XP_003481921.1 – 40S ribosomal protein S19 isoform X2 in Sus scrofa

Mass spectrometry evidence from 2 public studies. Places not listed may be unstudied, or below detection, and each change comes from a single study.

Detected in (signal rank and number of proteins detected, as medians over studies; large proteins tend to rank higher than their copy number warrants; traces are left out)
  skeletal muscle	no. 480 of 2100 (1 study)
  heart	no. 520 of 1700 (1 study)
  triceps brachii muscle	no. 480 of 950 (1 study)
  biceps femoris muscle	no. 570 of 910 (1 study)